Ornithine carbamoyltransferase (ARG3), Saccharomyces cerevisiae

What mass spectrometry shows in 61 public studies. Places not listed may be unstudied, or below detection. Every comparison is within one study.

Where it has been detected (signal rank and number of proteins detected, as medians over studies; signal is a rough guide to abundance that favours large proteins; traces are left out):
- cultured cells  rank 580 of 3300 (53 studies, middle half 420 to 1200)
- meiotic cells  rank 1100 of 2600 (1 study)

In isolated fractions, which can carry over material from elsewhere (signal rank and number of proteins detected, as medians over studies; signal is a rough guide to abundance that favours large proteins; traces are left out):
- cultured cells, cytosol  rank 320 of 2600 (1 study)
- cultured cells, soluble fraction  rank 310 of 1800 (1 study)
- cultured cells, 24,000 g pellet  rank 980 of 3400 (1 study)
- cultured cells, mitochondria  rank 1100 of 4100 (1 study)
- cultured cells, 12,000 g pellet  rank 1100 of 3600 (1 study)

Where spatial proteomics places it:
- cytosol  yeast cells

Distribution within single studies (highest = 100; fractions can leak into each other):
- fractions of cultured cells: cytosol 100, 3,000 g pellet 25, 1,000 g pellet 22, 24,000 g pellet 21, down to 78,000 g pellet 6

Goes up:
- replicatively aged vs young cells, both in normal 2% dextrose, in whole-cell extracts of Saccharomyces cerevisiae cells sorted by replicative age: 14x (n=3)
- ups1Δ vs wild type, in Saccharomyces cerevisiae cells grown in synthetic complete glucose medium: 1.6x (n=4)
- tryptophan-lacking vs tryptophan-containing medium, both in hydroxyurea, in ymr1∆ inp53∆ mutant Saccharomyces cerevisiae cells: 4.3x (n=3)
- 42 °C for 60 min vs 25 °C, Hsf1-depleted Msn2/4-deleted cells, in Saccharomyces cerevisiae cells: 2.4x (n=3)
- PAN3 deletion vs wild type, in Saccharomyces cerevisiae cells: 1.7x (n=4)
- rrp6 deletion vs wild type, both naive, in Saccharomyces cerevisiae BY4741 rrp6 deletion cells vs Saccharomyces cerevisiae BY4741 wild-type cells: 2.8x (n=4)
- ubc4 deletion vs wild type, in exponentially growing Saccharomyces cerevisiae W303 cells in YEPD medium at 25 °C: 1.4x (n=3)
- pho81 deletion vs wild type, both under phosphate starvation, in Saccharomyces cerevisiae W303-derived yeast cells: 1.7x (n=3)
- atg13 pho81 double deletion vs wild type, both under phosphate starvation, in Saccharomyces cerevisiae W303-derived yeast cells: 1.6x (n=3)
- desiccated and rehydrated soluble fraction vs total lysate, in clarified lysate of Saccharomyces cerevisiae BY4742 cells from log-phase culture: 2.2x (n=3)

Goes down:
- tunicamycin (4 h) vs untreated, in wild-type Saccharomyces cerevisiae cells grown in SCD medium: 2.4x (n=4)
- tunicamycin (4 h) vs untreated, in rpn4 deletion cells, in wild-type Saccharomyces cerevisiae cells grown in SCD medium: 1.8x (n=4)
- nitrogen limitation (C/N 30) vs carbon limitation, in Saccharomyces cerevisiae chemostat cultures at dilution rate 0.2 per hour: 1.7x (n=2)
- nitrogen limitation (C/N 50) vs carbon limitation, in Saccharomyces cerevisiae chemostat cultures at dilution rate 0.2 per hour: 1.9x (n=2)
- nitrogen limitation (C/N 115) vs carbon limitation, in Saccharomyces cerevisiae chemostat cultures at dilution rate 0.2 per hour: 2.4x (n=2)
- NatB catalytic subunit (naa20) knockout vs wild type, both in synthetic complete medium at 30 °C, in BY4741 yeast cells: 1.7x (n=4)
- NatA knockout vs wild type, both grown on glycerol, in BY4741 yeast cells: 1.9x (n=3)
- 12 °C vs 30 °C, in Saccharomyces cerevisiae bioethanol strain Ethanol Red grown in anaerobic glucose-limited chemostats: 2.6x (n=3)
- 37 °C for 60 min vs 25 °C, wild type, in Saccharomyces cerevisiae cells: 2.5x (n=3)
- GC7 vs no GC7, both in wild type under 6 h nitrogen starvation, in Saccharomyces cerevisiae BY4741 yeast cells: 1.5x (n=4)
- spe1 deletion vs wild type, both under 6 h nitrogen starvation, in Saccharomyces cerevisiae BY4741 yeast cells: 2.3x (n=4)
- 8 mM DTT (2 h) vs untreated, in whole-cell homogenate of Saccharomyces cerevisiae (strain SSY122) cells grown in SCD medium: 1.7x (n=3)
- 2 ug/ml tunicamycin (3 h) vs untreated, in whole-cell homogenate of Saccharomyces cerevisiae (strain SSY122) cells grown in SCD medium: 2.3x (n=3)
- ethanol vs glucose as carbon source, wild type, in Saccharomyces cerevisiae cells: 3.6x (n=4)